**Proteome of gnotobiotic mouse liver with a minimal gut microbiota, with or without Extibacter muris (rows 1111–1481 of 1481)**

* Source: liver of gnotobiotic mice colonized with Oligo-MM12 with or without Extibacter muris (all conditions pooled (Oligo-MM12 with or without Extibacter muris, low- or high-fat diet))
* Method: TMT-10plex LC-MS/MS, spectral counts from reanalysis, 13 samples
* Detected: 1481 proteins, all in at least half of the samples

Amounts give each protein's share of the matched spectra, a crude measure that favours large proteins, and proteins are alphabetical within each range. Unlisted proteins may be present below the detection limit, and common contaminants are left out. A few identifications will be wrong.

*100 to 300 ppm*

| gene | name |
| --- | --- |
| Abcb11 | Bile salt export pump |
| Acot1 | Acyl-coenzyme A thioesterase 1 |
| Acyp1 | Acylphosphatase-1 |
| Agfg1 | Arf-GAP domain and FG repeat-containing protein 1 |
| Akt1s1 | Proline-rich AKT1 substrate 1 |
| Aldh5a1 | Succinate-semialdehyde dehydrogenase, mitochondrial |
| Apip | Methylthioribulose-1-phosphate dehydratase |
| Arcn1 | Coatomer subunit delta |
| Arpp19 | cAMP-regulated phosphoprotein 19 |
| Asgr2 | Asialoglycoprotein receptor 2 |
| Aspdh | Aspartate dehydrogenase domain-containing protein |
| Atad3a | ATPase family AAA domain-containing protein 3A |
| Brk1 | Protein BRICK1 |
| Bsdc1 | BSD domain-containing protein 1 |
| C3 | Complement C3 |
| Ca1 | Carbonic anhydrase 1 |
| Cct4 | T-complex protein 1 subunit delta |
| Cfdp1 | Craniofacial development protein 1 |
| Crip1 | Cysteine-rich protein 1 |
| Crk | Adapter molecule crk |
| Cstf2 | Cleavage stimulation factor subunit 2 |
| Cyp2d22 | Cytochrome P450 |
| Dcxr | L-xylulose reductase |
| Ddx5 | Probable ATP-dependent RNA helicase DDX5 |
| Dnaja2 | DnaJ homolog subfamily A member 2 |
| Dpys | Dihydropyrimidinase |
| Dsg2 | Desmoglein-2 |
| Eif4e | Eukaryotic translation initiation factor 4E |
| Emc10 | ER membrane protein complex subunit 10 |
| Eprs1 | Bifunctional glutamate/proline--tRNA ligase |
| Errfi1 | ERBB receptor feedback inhibitor 1 |
| Fahd2a | Oxaloacetate tautomerase Fahd2a, mitochondrial |
| Fam234a | Protein FAM234A |
| Flna | Filamin-A |
| Galm | Galactose mutarotase |
| Gfer | FAD-linked sulfhydryl oxidase ALR |
| Gldc | Glycine dehydrogenase (decarboxylating), mitochondrial |
| Gng5 | Guanine nucleotide-binding protein G(I)/G(S)/G(O) subunit gamma-5 |
| Golga3 | Golgin subfamily A member 3 |
| Golgb1 | Golgb1 protein |
| Gripap1 | GRIP1-associated protein 1 |
| Grsf1 | G-rich sequence factor 1 |
| H2bc1 | Histone H2B type 1-A |
| Habp4 | Intracellular hyaluronan-binding protein 4 |
| Hnrnpr | Heterogeneous nuclear ribonucleoprotein Q |
| Hopx | Homeodomain-only protein |
| Hrg | Histidine-rich glycoprotein |
| Hspg2 | Basement membrane-specific heparan sulfate proteoglycan core protein |
| Htra2 | Serine protease HTRA2, mitochondrial |
| Isoc2a | Isochorismatase domain-containing protein 2A |
| Itih4 | Inter alpha-trypsin inhibitor, heavy chain 4 |
| Kyat1 | Kynurenine--oxoglutarate transaminase 1 |
| Lgals3bp | Galectin-3-binding protein |
| Lgmn | Legumain |
| Lhpp | Phospholysine phosphohistidine inorganic pyrophosphate phosphatase |
| Lin7c | Protein lin-7 homolog C |
| Lipa | Lysosomal acid lipase/cholesteryl ester hydrolase |
| Lrrfip2 | Leucine-rich repeat flightless-interacting protein 2 |
| Maob | Amine oxidase [flavin-containing] B |
| Marcks | Myristoylated alanine-rich C-kinase substrate |
| Mia3 | Transport and Golgi organization protein 1 homolog |
| Mrps31 | Small ribosomal subunit protein mS31 |
| Msrb1 | Methionine-R-sulfoxide reductase B1 |
| Msrb2 | Methionine-R-sulfoxide reductase B2, mitochondrial |
| Mtatp8 | ATP synthase F(0) complex subunit 8 |
| Mtfr1l | Mitochondrial fission regulator 1-like |
| Mycbp2 | E3 ubiquitin-protein ligase MYCBP2 |
| Ndufb7 | NADH dehydrogenase [ubiquinone] 1 beta subcomplex subunit 7 |
| Nit1 | Deaminated glutathione amidase |
| Nudt5 | ADP-sugar pyrophosphatase |
| Ociad1 | OCIA domain-containing protein 1 |
| Ociad2 | OCIA domain-containing protein 2 |
| Ogfr | Opioid growth factor receptor |
| Orm1 | Alpha-1-acid glycoprotein 1 |
| Pafah1b2 | Platelet-activating factor acetylhydrolase IB subunit alpha2 |
| Phyhd1 | Phytanoyl-CoA dioxygenase domain-containing protein 1 |
| Plch1 | 1-phosphatidylinositol 4,5-bisphosphate phosphodiesterase eta-1 |
| Pm20d1 | N-fatty-acyl-amino acid synthase/hydrolase PM20D1 |
| Ppm1g | Protein phosphatase 1G |
| Ppp1r7 | Protein phosphatase 1 regulatory subunit 7 |
| Prelp | Prolargin |
| Prorsd1 | Prolyl-tRNA synthetase associated domain-containing protein 1 |
| Prpf40a | Pre-mRNA-processing factor 40 homolog A |
| Psmb7 | Proteasome subunit beta type-7 |
| Psmc5 | 26S proteasome regulatory subunit 8 |
| Psmd7 | 26S proteasome non-ATPase regulatory subunit 7 |
| Purb | Transcriptional regulator protein Pur-beta |
| Rab10 | Ras-related protein Rab-10 |
| Rbm25 | RNA-binding protein 25 |
| Rbm8a | RNA-binding protein 8A |
| Rnps1 | RNA-binding protein with serine-rich domain 1 |
| Rpl36a | Large ribosomal subunit protein eL42 |
| Rps26 | Small ribosomal subunit protein eS26 |
| Saa1 | Serum amyloid A-1 protein |
| Sart1 | U4/U6.U5 tri-snRNP-associated protein 1 |
| Scrn2 | Secernin-2 |
| Sec16a | Protein transport protein Sec16A |
| Selenop | Selenoprotein P |
| Serping1 | Plasma protease C1 inhibitor |
| Sh3bgrl3 | SH3 domain-binding glutamic acid-rich-like protein 3 |
| Sltm | SAFB-like transcription modulator |
| Snrpd2 | Small nuclear ribonucleoprotein Sm D2 |
| Sri | Sorcin |
| Stx4 | Syntaxin-4 |
| Tars1 | Threonine--tRNA ligase 1, cytoplasmic |
| Tcp1 | T-complex protein 1 subunit alpha |
| Tgm2 | Protein-glutamine gamma-glutamyltransferase 2 |
| Tgoln1 | Trans-Golgi network integral membrane protein 1 |
| Tmed10 | Transmembrane emp24 domain-containing protein 10 |
| Tor1aip1 | Torsin-1A-interacting protein 1 |
| Trir | Telomerase RNA component interacting RNase |
| Tsfm | Elongation factor Ts, mitochondrial |
| Ubfd1 | Ubiquitin domain-containing protein UBFD1 |
| Uso1 | General vesicular transport factor p115 |
| Zfand6 | AN1-type zinc finger protein 6 |

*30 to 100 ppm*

| gene | name |
| --- | --- |
| 2200002D01Rik | RIKEN cDNA 2200002D01 gene |
| 4930433I11Rik | RIKEN cDNA 4930433I11 gene |
| Aadat | Kynurenine/alpha-aminoadipate aminotransferase, mitochondrial |
| Acad11 | Acyl-CoA dehydrogenase family member 11 |
| Actn1 | Alpha-actinin-1 |
| Adhfe1 | Hydroxyacid-oxoacid transhydrogenase, mitochondrial |
| Afdn | Afadin |
| Aftph | Aftiphilin |
| Agl | Glycogen debranching enzyme |
| Agt | Angiotensinogen |
| Ahsp | Alpha-hemoglobin-stabilizing protein |
| Akap8 | A-kinase anchor protein 8 |
| Aldh3a2 | Aldehyde dehydrogenase family 3 member A2 |
| Anpep | Aminopeptidase N |
| Anxa1 | Annexin A1 |
| Anxa7 | Annexin A7 |
| Arfgap1 | ADP-ribosylation factor GTPase-activating protein 1 |
| Asrgl1 | Isoaspartyl peptidase/L-asparaginase |
| Atp1b1 | Sodium/potassium-transporting ATPase subunit beta-1 |
| Auh | Methylglutaconyl-CoA hydratase, mitochondrial |
| Aven | Cell death regulator Aven |
| Bag1 | BAG family molecular chaperone regulator 1 |
| Bag6 | Large proline-rich protein BAG6 |
| Bcas2 | Pre-mRNA-splicing factor SPF27 |
| Bin1 | Myc box-dependent-interacting protein 1 |
| Bpnt1 | 3'(2'),5'-bisphosphate nucleotidase 1 |
| Bst2 | Bone marrow stromal antigen 2 |
| Cadm1 | Cell adhesion molecule 1 |
| Ccdc43 | Coiled-coil domain-containing protein 43 |
| Ccdc47 | PAT complex subunit CCDC47 |
| Ccdc9 | Coiled-coil domain-containing protein 9 |
| Cct7 | T-complex protein 1 subunit eta |
| Cd1d1 | Antigen-presenting glycoprotein CD1d1 |
| Cd81 | CD81 antigen |
| Cd82 | CD82 antigen |
| Cdc5l | Cell division cycle 5-like protein |
| Cdkn1b | Cyclin-dependent kinase inhibitor 1B |
| Cenpv | Centromere protein V |
| Ces1c | Carboxylesterase 1C |
| Ces2g | Carboxylic ester hydrolase |
| Cherp | Calcium homeostasis endoplasmic reticulum protein |
| Chmp3 | Charged multivesicular body protein 3 |
| Cisd3 | CDGSH iron-sulfur domain-containing protein 3, mitochondrial |
| Cmc1 | COX assembly mitochondrial protein homolog |
| Cmc2 | COX assembly mitochondrial protein 2 homolog |
| Coasy | Bifunctional coenzyme A synthase |
| Commd6 | COMM domain-containing protein 6 |
| Cops8 | COP9 signalosome complex subunit 8 |
| Copz1 | Coatomer subunit zeta-1 |
| Cox17 | Cytochrome c oxidase copper chaperone |
| Cox7b | Cytochrome c oxidase subunit 7B, mitochondrial |
| Cpsf6 | Cleavage and polyadenylation specificity factor subunit 6 |
| Cpt1a | Carnitine O-palmitoyltransferase 1, liver isoform |
| Crot | Peroxisomal carnitine O-octanoyltransferase |
| Csrp2 | Cysteine and glycine-rich protein 2 |
| Ctcf | Transcriptional repressor CTCF |
| Cutc | Copper homeostasis protein cutC homolog |
| Cyp2c54 | Cytochrome P450 2C54 |
| Cyp2c67 | Cytochrome P450, family 2, subfamily c, polypeptide 67 |
| Cyp4v2 | Cytochrome P450 4V2 |
| D2hgdh | D-2-hydroxyglutarate dehydrogenase, mitochondrial |
| Dab2 | Disabled homolog 2 |
| Dcps | m7GpppX diphosphatase |
| Ddah2 | Putative hydrolase DDAH2 |
| Ddi2 | Protein DDI1 homolog 2 |
| Ddx1 | ATP-dependent RNA helicase DDX1 |
| Ddx21 | Nucleolar RNA helicase 2 |
| Dhfr | Dihydrofolate reductase |
| Dnaja3 | DnaJ homolog subfamily A member 3, mitochondrial |
| Dnajb11 | DnaJ homolog subfamily B member 11 |
| Dpy30 | Protein dpy-30 homolog |
| Dpysl2 | Dihydropyrimidinase-related protein 2 |
| Dsp | Desmoplakin |
| Dtd1 | D-aminoacyl-tRNA deacylase 1 |
| Eif3i | Eukaryotic translation initiation factor 3 subunit I |
| Eif4a1 | Eukaryotic initiation factor 4A-I |
| Eif4ebp1 | Eukaryotic translation initiation factor 4E-binding protein 1 |
| Emcn | Endomucin |
| Emd | Emerin |
| Eny2 | Transcription and mRNA export factor ENY2 |
| Epb41 | Protein 4.1 |
| Epb41l2 | Band 4.1-like protein 2 |
| Ephx1 | Epoxide hydrolase 1 |
| Eps8l2 | Epidermal growth factor receptor kinase substrate 8-like protein 2 |
| F11r | Junctional adhesion molecule A |
| F2 | Prothrombin |
| Fam114a1 | Protein Noxp20 |
| FAM120A | Constitutive coactivator of PPAR-gamma-like protein 1 |
| Fam162a | Protein FAM162A |
| Fam25a | Protein FAM25A |
| Fech | Ferrochelatase, mitochondrial |
| Fetub | Fetuin-B |
| Fggy | FGGY carbohydrate kinase domain-containing protein |
| Fkbp11 | Peptidyl-prolyl cis-trans isomerase FKBP11 |
| Fkbp4 | Peptidyl-prolyl cis-trans isomerase FKBP4 |
| Fxn | Frataxin, mitochondrial |
| Ganab | Neutral alpha-glucosidase AB |
| Gcc2 | GRIP and coiled-coil domain-containing protein 2 |
| Gck | Hexokinase-4 |
| Gclc | Glutamate--cysteine ligase catalytic subunit |
| Glyctk | Glycerate kinase |
| Gnb2 | Guanine nucleotide-binding protein G(I)/G(S)/G(T) subunit beta-2 |
| Gorasp1 | Golgi reassembly-stacking protein 1 |
| Gpt2 | Alanine aminotransferase 2 |
| Gpx3 | Glutathione peroxidase 3 |
| Grb2 | Growth factor receptor-bound protein 2 |
| Gsn | Gelsolin |
| Gsr | Glutathione reductase, mitochondrial |
| Gyg1 | Glycogenin-1 |
| Gys2 | Glycogen [starch] synthase, liver |
| Hnrnpa0 | Heterogeneous nuclear ribonucleoprotein A0 |
| Igfbp4 | Insulin-like growth factor-binding protein 4 |
| Ik | Protein Red |
| Isoc1 | Isochorismatase domain-containing protein 1 |
| Itpa | Inosine triphosphate pyrophosphatase |
| Itsn1 | Intersectin-1 |
| Kiaa1671 | Uncharacterized protein KIAA1671 |
| Kynu | Kynureninase |
| Lactb | Serine beta-lactamase-like protein LACTB, mitochondrial |
| Lamtor5 | Ragulator complex protein LAMTOR5 |
| Larp1 | La-related protein 1 |
| Larp1b | La ribonucleoprotein 1B |
| Larp4b | La-related protein 4B |
| Ldlr | Low-density lipoprotein receptor |
| Lsm7 | U6 snRNA-associated Sm-like protein LSm7 |
| Lsm8 | U6 snRNA-associated Sm-like protein LSm8 |
| Luc7l3 | Luc7-like protein 3 |
| Lypla2 | Acyl-protein thioesterase 2 |
| Macrod1 | ADP-ribose glycohydrolase MACROD1 |
| Map7 | Ensconsin |
| Mbl1 | Mannose-binding protein A |
| Mcrip2 | MAPK regulated corepressor interacting protein 2 |
| Mki67 | Proliferation marker protein Ki-67 |
| Mrpl41 | Large ribosomal subunit protein mL41 |
| Mrpl49 | Large ribosomal subunit protein mL49 |
| Mrpl50 | Large ribosomal subunit protein mL50 |
| Msi2 | RNA-binding protein Musashi homolog 2 |
| Mt1 | Metallothionein-1 |
| Mt2 | Metallothionein-2 |
| Mtch2 | Mitochondrial carrier homolog 2 |
| Mtus1 | Microtubule-associated tumor suppressor 1 homolog |
| Myo1b | Unconventional myosin-Ib |
| Nap1l1 | Nucleosome assembly protein 1-like 1 |
| Naxe | NAD(P)H-hydrate epimerase |
| Ndufa10 | NADH dehydrogenase [ubiquinone] 1 alpha subcomplex subunit 10, mitochondrial |
| Ndufa12 | NADH dehydrogenase [ubiquinone] 1 alpha subcomplex subunit 12 |
| Ndufa13 | NADH dehydrogenase [ubiquinone] 1 alpha subcomplex subunit 13 |
| Nedd8 | Ubiquitin-like protein NEDD8 |
| Nherf2 | Na(+)/H(+) exchange regulatory cofactor NHE-RF2 |
| Nin | Ninein |
| Nipsnap3b | Protein NipSnap homolog 3B |
| Nono | Non-POU domain-containing octamer-binding protein |
| Nop16 | Nucleolar protein 16 |
| Npepl1 | Probable aminopeptidase NPEPL1 |
| Nqo2 | Ribosyldihydronicotinamide dehydrogenase [quinone] |
| Nt5c | 5'(3')-deoxyribonucleotidase, cytosolic type |
| Nubp1 | Cytosolic Fe-S cluster assembly factor NUBP1 |
| Nudt9 | ADP-ribose pyrophosphatase, mitochondrial |
| Nufip2 | FMR1-interacting protein NUFIP2 |
| Numa1 | Nuclear mitotic apparatus protein 1 |
| Nup50 | Nuclear pore complex protein Nup50 |
| Ola1 | Obg-like ATPase 1 |
| Pakap | PALM2-AKAP2 fusion protein |
| Palld | Palladin |
| Phactr4 | Phosphatase and actin regulator 4 |
| Pin4 | Peptidyl-prolyl cis-trans isomerase NIMA-interacting 4 |
| Plg | Plasminogen |
| Podxl | Podocalyxin |
| Ppm1b | Protein phosphatase 1B |
| Ppp1r12a | Protein phosphatase 1 regulatory subunit 12A |
| Ppp2r1a | Serine/threonine-protein phosphatase 2A 65 kDa regulatory subunit A alpha isoform |
| Ppt1 | Palmitoyl-protein thioesterase 1 |
| Prkar1a | cAMP-dependent protein kinase type I-alpha regulatory subunit |
| Prxl2a | Peroxiredoxin-like 2A |
| Psma3 | Proteasome subunit alpha type-3 |
| Psma4 | Proteasome subunit alpha type-4 |
| Psmb1 | Proteasome subunit beta type-1 |
| Psmd11 | 26S proteasome non-ATPase regulatory subunit 11 |
| Psmd3 | 26S proteasome non-ATPase regulatory subunit 3 |
| Pspc1 | Paraspeckle component 1 |
| Ptgr3 | Prostaglandin reductase-3 |
| Rab14 | Ras-related protein Rab-14 |
| Rab2a | Ras-related protein Rab-2A |
| Rabep1 | Rab GTPase-binding effector protein 1 |
| Rai14 | Ankycorbin |
| Rbl2 | Retinoblastoma-like protein 2 |
| Rbm3 | RNA-binding protein 3 |
| Rbmx | RNA-binding motif protein, X chromosome |
| Rmdn1 | Regulator of microtubule dynamics protein 1 |
| Rmdn3 | Regulator of microtubule dynamics protein 3 |
| Rpl14 | Large ribosomal subunit protein eL14 |
| Rpl18a | Large ribosomal subunit protein eL20 |
| Rpl35a | Large ribosomal subunit protein eL33 |
| Rpl38 | Large ribosomal subunit protein eL38 |
| S100a1 | Protein S100-A1 |
| S100a10 | Protein S100-A10 |
| S100a6 | Protein S100-A6 |
| Sars1 | Serine--tRNA ligase, cytoplasmic |
| Scarb1 | Scavenger receptor class B member 1 |
| Scarb2 | Lysosome membrane protein 2 |
| Scd1 | Acyl-CoA desaturase 1 |
| Scly | Selenocysteine lyase |
| Sdf2 | Stromal cell-derived factor 2 |
| Sdf4 | 45 kDa calcium-binding protein |
| Sdhaf2 | Succinate dehydrogenase assembly factor 2, mitochondrial |
| Sec22b | Vesicle-trafficking protein SEC22b |
| Serf2 | Small EDRK-rich factor 2 |
| Serpinh1 | Serpin H1 |
| Sf3a3 | Splicing factor 3A subunit 3 |
| Sirt5 | NAD-dependent protein deacylase sirtuin-5, mitochondrial |
| Slc22a27 | Solute carrier family 22 member 27 |
| Slc25a15 | Mitochondrial ornithine transporter 1 |
| Slc26a1 | Sulfate anion transporter 1 |
| Slc39a14 | Metal cation symporter ZIP14 |
| Smarcc2 | SWI/SNF complex subunit SMARCC2 |
| Snrpd3 | Small nuclear ribonucleoprotein Sm D3 |
| Spart | Spartin |
| Sptbn2 | Spectrin beta chain |
| Sqor | Sulfide:quinone oxidoreductase, mitochondrial |
| Srrt | Serrate RNA effector molecule homolog |
| Srsf10 | Serine/arginine-rich splicing factor 10 |
| Srsf9 | Serine/arginine-rich splicing factor 9 |
| Ssbp1 | Single-stranded DNA-binding protein, mitochondrial |
| Stam | Signal transducing adapter molecule 1 |
| Stau1 | Double-stranded RNA-binding protein Staufen homolog 1 |
| Stim1 | Stromal interaction molecule 1 |
| Syap1 | Synapse-associated protein 1 |
| Szrd1 | SUZ RNA-binding domain-containing |
| Tas2r39 | Taste receptor type 2 member 39 |
| Tcof1 | Treacle protein |
| Tln2 | Talin-2 |
| Tmem109 | Voltage-gated monoatomic cation channel TMEM109 |
| Tmem256 | Transmembrane protein 256 |
| Tom1 | Target of Myb1 membrane trafficking protein |
| Trap1 | Heat shock protein 75 kDa, mitochondrial |
| Trip11 | Thyroid hormone receptor interactor 11 |
| Tstd3 | Thiosulfate sulfurtransferase/rhodanese-like domain-containing protein 3 |
| Ttc38 | Tetratricopeptide repeat protein 38 |
| Tuba1c | Tubulin alpha-1C chain |
| Txlng | Gamma-taxilin |
| Uba52 | Ubiquitin-ribosomal protein eL40 fusion protein |
| Ube2g1 | Ubiquitin-conjugating enzyme E2 G1 |
| Ugt1a6 | UDP-glucuronosyltransferase 1A6 |
| Uqcr10 | Cytochrome b-c1 complex subunit 9 |
| Uri1 | Unconventional prefoldin RPB5 interactor |
| Vbp1 | Prefoldin subunit 3 |
| Vdac3 | Non-selective voltage-gated ion channel VDAC3 |
| Vtn | Vitronectin |
| Wasf2 | Actin-binding protein WASF2 |
| Wasl | Actin nucleation-promoting factor WASL |
| Yars1 | Tyrosine--tRNA ligase, cytoplasmic |
| Ywhaq | 14-3-3 protein theta |
| Zc3h4 | Zinc finger CCCH domain-containing protein 4 |
| Zc3hav1 | Zinc finger CCCH-type antiviral protein 1 |
| Znf706 | Zinc finger protein 706 |
| Zranb2 | Zinc finger Ran-binding domain-containing protein 2 |